MYL12A (Myosin regulatory light chain 12A), Homo sapiens [P19105] (entries 1 to 151 of 303)

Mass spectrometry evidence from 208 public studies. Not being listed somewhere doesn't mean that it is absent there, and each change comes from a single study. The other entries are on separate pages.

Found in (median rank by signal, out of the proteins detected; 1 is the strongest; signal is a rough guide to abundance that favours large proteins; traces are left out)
urinary bladder	#25 of 4600 (1 study)
ARPE-19 cells	#42 of 6600 (2 studies, 39 to 45)
jejunal enteroids	#45 of 6700 (1 study)
memory T cells	#50 of 5500 (1 study)
cholangiocytes	#68 of 7500 (1 study)
coronary artery smooth muscle cells	#48 of 3600 (2 studies, 44 to 51)
jejunal mucosa	#69 of 6400 (1 study)
aortic smooth muscle cells	#78 of 5300 (1 study)
BeWo b30 cells	#70 of 4000 (1 study)
bone marrow mesenchymal stromal cells	#90 of 5800 (1 study)
mature monocyte-derived dendritic cells (Homo sapiens with human herpesvirus 1)	#81 of 3800 (1 study)
jejunal enterocytes	#100 of 6200 (1 study)
Hs 578T cells	#100 of 5800 (1 study)
monocyte-derived mature dendritic cells (Homo sapiens with Human alphaherpesvirus 2)	#90 of 3900 (1 study)
naive T cells	#110 of 5400 (1 study)
gingival fibroblasts (Homo sapiens with Human alphaherpesvirus 1)	#100 of 5200 (1 study)
mature monocyte-derived dendritic cells	#92 of 3800 (1 study)
foreskin fibroblasts	#76 of 2600 (1 study)
monocyte-derived mature dendritic cells (Homo sapiens with Human alphaherpesvirus 1)	#95 of 3900 (1 study)
monocyte-derived mature dendritic cells	#95 of 3900 (1 study)
bone marrow mesenchymal progenitor cells	#90 of 3500 (1 study)
mature monocyte-derived dendritic cells (Homo sapiens with human herpesvirus 2)	#97 of 3800 (1 study)
colon goblet cells	#140 of 6800 (1 study)
colon organoids	#150 of 7500 (1 study)
platelets	#100 of 3500 (3 studies, 26 to 850)
appendix	#81 of 2000 (1 study)
HFF-1 cells (Homo sapiens with Human betaherpesvirus 5)	#140 of 5100 (1 study)
umbilical cord blood	#96 of 2200 (1 study)
endothelial cells	#69 of 1000 (1 study)
neuroepithelial stem cells	#120 of 3200 (1 study)
leukocytes	#66 of 880 (1 study)
trophectoderm stem cells	#130 of 3000 (1 study)
BT-20 cells	#210 of 8100 (1 study)
lymph node	#110 of 2000 (1 study)
transplanted colon organoids	#170 of 4700 (1 study)
craniopharyngioma	#150 of 3600 (1 study)
OPM-2 cells	#230 of 8100 (1 study)
thoracic aorta	#220 of 6800 (1 study)
RCC4 cells	#210 of 6300 (1 study)
iPSC-derived myoblasts	#200 of 5700 (1 study)
synovial fibroblasts	#160 of 3200 (2 studies, 89 to 230)
podocytes	#150 of 2400 (1 study)
LP-1 cells	#270 of 8100 (1 study)
uterosacral ligament	#89 of 870 (1 study)
adipose-derived stem cells	#180 of 3100 (1 study)
renal proximal tubular epithelial cells	#280 of 7500 (1 study)
OKF6/TERT1 cells	#210 of 4100 (1 study)
bile duct	#96 of 880 (1 study)
pancreatic islets	#220 of 4700 (1 study)
renal proximal tubular epithelial cells (Homo sapiens with BK polyomavirus)	#290 of 7500 (1 study)
JSQ-3 cells	#200 of 3300 (1 study)
HCC827 cells	#240 of 4500 (2 studies, 62 to 420)
buccal epithelial cells	#76 of 440 (1 study)
RPE-1 cells	#200 of 3000 (3 studies, 110 to 790)
urothelial cells (Homo sapiens with BK polyomavirus)	#320 of 7500 (1 study)
circulating osteoprogenitor cells	#200 of 2900 (1 study)
hepatocyte spheroids	#210 of 3200 (1 study)
seminal vesicle	#160 of 1800 (1 study)
urothelial cells	#330 of 7500 (1 study)
peripheral blood AML blasts	#310 of 5500 (1 study)
glomerulus	#160 of 1400 (2 studies, 130 to 180)
neutrophils	#230 of 2700 (2 studies, 64 to 390)
proximal tubular epithelial cells	#350 of 6400 (1 study)
monocyte-derived macrophages	#200 of 2100 (3 studies, 190 to 290)
MEG-01 cells	#400 of 7300 (2 studies, 360 to 430)
hTERT RPE-1 cells	#400 of 7100 (1 study)
tooth dentine	#52 of 120 (1 study)
intestine	#240 of 2600 (1 study)
gingiva	#190 of 1400 (1 study)
adrenal gland	#310 of 3600 (1 study)
SeAx cells	#310 of 3500 (1 study)
peripheral blood leukemia cells	#390 of 5500 (1 study)
BxPC-3 cells	#310 of 3400 (2 studies, 310 to 320)
colon	#360 of 4400 (3 studies, 150 to 2400)
placenta	#240 of 2000 (2 studies, 74 to 420)
umbilical artery	#120 of 500 (1 study)
NALM-6 cells	#510 of 8100 (1 study)
AMO-1 cells	#420 of 5300 (1 study)
Tig120 fibroblasts	#340 of 3500 (1 study)
OCI-AML2 cells	#460 of 6100 (1 study)
SQ20B cells	#350 of 3200 (1 study)
RS4;11 cells	#480 of 5800 (1 study)
THP-1 cells (Homo sapiens with Semliki Forest virus)	#440 of 4900 (1 study)
NB4 cells	#490 of 6000 (1 study)
spleen	#360 of 3200 (1 study)
HCCLM3 cells	#490 of 5800 (1 study)
cultured cancer cells	#590 of 8300 (1 study)
OCI-AML3 cells	#510 of 6000 (1 study)
primary hepatocytes	#280 of 1700 (1 study)
cervical squamous cell carcinoma cells	#540 of 6300 (1 study)
786-O cells	#220 of 1100 (2 studies, 160 to 290)
brown adipocytes	#380 of 3100 (1 study)
thyroid	#310 of 2000 (2 studies, 200 to 420)
SW620 cells	#350 of 2600 (3 studies, 310 to 840)
LN-229 cells	#370 of 2900 (1 study)
infrarenal aorta	#340 of 2300 (1 study)
PL-21 cells	#530 of 5700 (1 study)
hTERT-BJ-5ta fibroblasts	#340 of 2300 (1 study)
ML-2 cells	#540 of 5800 (1 study)
SET-2 cells	#550 of 5900 (1 study)
SD-1 cells	#540 of 5700 (1 study)
differentiated neurons	#410 of 3200 (1 study)
uterine fluid	#360 of 2400 (1 study)
OCI-AML5 cells	#570 of 5900 (1 study)
cerebral thrombus	#180 of 530 (1 study)
KG-1a cells	#610 of 6000 (1 study)
ABC-1 cells	#460 of 3300 (1 study)
RERF-LC-KJ cells	#460 of 3300 (1 study)
kidney cortex	#630 of 6200 (1 study)
medulloblastoma	#720 of 7200 (1 study)
EOL-1 cells	#650 of 5900 (1 study)
tubulointerstitium	#310 of 1300 (1 study)
endometrium	#540 of 4000 (1 study)
THP-1 cells (Homo sapiens with Mycobacterium marinum)	#480 of 3100 (1 study)
ME-1 cells	#660 of 5800 (1 study)
mitral valve	#250 of 780 (1 study)
SKM-1 cells	#690 of 6000 (1 study)
HEL92.1.7 cells	#690 of 5800 (1 study)
prostate	#370 of 1600 (2 studies, 330 to 400)
heart left ventricle	#580 of 4000 (2 studies, 370 to 780)
ovary	#440 of 2300 (1 study)
PLB-985 cells	#710 of 5900 (1 study)
KG-1 cells	#730 of 6000 (1 study)
SW1710 cells	#470 of 2500 (1 study)
UT-7 cells	#730 of 5900 (1 study)
Mono-Mac-6 cells	#740 of 6000 (1 study)
OVCAR-3 cells	#820 of 7300 (1 study)
glioma stem cells	#810 of 7000 (3 studies, 800 to 2400)
tonsil	#450 of 2200 (1 study)
SIG-M5 cells	#780 of 5800 (1 study)
RPMI 8226 cells	#400 of 1600 (1 study)
mesenchymal stem cells	#690 of 4500 (2 studies, 20 to 1400)
WM-266-4 cells	#510 of 2500 (1 study)
Kasumi-1 cells	#800 of 5900 (1 study)
A549-ACE2 cells (Homo sapiens with Severe acute respiratory syndrome-related coronavirus)	#720 of 4800 (1 study)
mural thrombus	#440 of 1700 (1 study)
OV81.2 cells	#890 of 7200 (1 study)
anus	#540 of 2600 (1 study)
SiHa cells	#400 of 1400 (1 study)
vertebral bone marrow	#300 of 760 (1 study)
HFF cells infected with parasites (Toxoplasma gondii with Homo sapiens)	#680 of 4000 (1 study)
coronary artery	#320 of 880 (1 study)
PEO1 cells	#870 of 6300 (1 study)
iPS cells	#630 of 3300 (4 studies, 440 to 730)
A549-ACE2 cells (Homo sapiens with Severe acute respiratory syndrome coronavirus 2)	#850 of 5500 (2 studies, 750 to 940)
LM2 cells	#1000 of 7400 (1 study)
kidney	#390 of 1100 (3 studies, 200 to 620)
SCC61 cells	#690 of 3300 (1 study)
prefrontal cortex	#860 of 5000 (2 studies, 610 to 1100)
MM6 cells	#950 of 5900 (1 study)
occipital cortex	#800 of 3800 (1 study)